**GSTM2 (Glutathione S-transferase Mu 2) in Macaca fascicularis**

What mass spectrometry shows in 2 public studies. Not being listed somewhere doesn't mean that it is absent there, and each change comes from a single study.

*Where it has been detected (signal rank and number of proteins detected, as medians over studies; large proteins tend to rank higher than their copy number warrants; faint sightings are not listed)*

- spinal cord — no. 210 of 5200 (1 study)
- cerebral cortex — no. 500 of 5300 (1 study)

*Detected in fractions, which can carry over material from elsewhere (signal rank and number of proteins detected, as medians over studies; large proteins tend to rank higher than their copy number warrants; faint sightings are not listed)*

- cerebral cortex, synaptosomes — no. 1000 of 7900 (1 study)